## YHL017W (Uncharacterized membrane protein YHL071W), Saccharomyces cerevisiae

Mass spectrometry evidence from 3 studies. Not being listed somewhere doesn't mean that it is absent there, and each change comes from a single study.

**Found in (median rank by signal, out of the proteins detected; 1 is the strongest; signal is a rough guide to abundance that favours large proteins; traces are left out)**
cultured cells  rank 2500 of 4200 (3 studies, 2400 to 3000)

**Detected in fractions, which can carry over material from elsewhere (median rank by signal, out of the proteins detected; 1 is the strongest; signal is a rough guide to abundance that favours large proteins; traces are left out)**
cultured cells, 24,000 g pellet  rank 560 of 3400 (1 study)
cultured cells, 12,000 g pellet  rank 750 of 3600 (1 study)

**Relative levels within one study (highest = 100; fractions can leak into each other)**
fractions of cultured cells: 24,000 g pellet 100, 12,000 g pellet 77, 78,000 g pellet 32, 6,000 g pellet 25, down to 3,000 g pellet 11